ilvE, Branched-chain-amino-acid aminotransferase in Staphylococcus aureus

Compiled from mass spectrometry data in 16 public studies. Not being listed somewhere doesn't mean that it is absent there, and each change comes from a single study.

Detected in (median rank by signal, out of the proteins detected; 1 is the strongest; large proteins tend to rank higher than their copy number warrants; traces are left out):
* cultured cells	rank 160 of 1200 (13 studies, middle half 130 to 210)

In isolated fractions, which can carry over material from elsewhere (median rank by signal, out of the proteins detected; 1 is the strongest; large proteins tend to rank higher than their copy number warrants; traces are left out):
* cultured cells, cytoplasm	rank 130 of 730 (1 study)
* cultured cells, culture medium	rank 200 of 1400 (1 study)

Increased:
* growth on bovine serum vs growth on BHI — Staphylococcus aureus JE2 (MRSA) cultures grown on agar — 1.8x (n=5)

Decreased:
* crizotinib (0.5x MIC, 2 h) vs untreated — S. aureus Newman cultured in TSB — 2.4x (n=3)
* growth in milk vs growth on bovine serum — Staphylococcus aureus JE2 (MRSA) cultures grown on agar — 2.2x (n=5)

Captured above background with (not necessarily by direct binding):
* PL3 probe enrichment vs DMSO, both with Staudinger ligation — probe-labelled proteins enriched from live Staphylococcus aureus USA300 TnpdxS cells — 2.5x (n=3)
* PL10 probe enrichment vs DMSO — probe-labelled proteins enriched from live Staphylococcus aureus USA300 TnpdxS cells — 18x (n=3)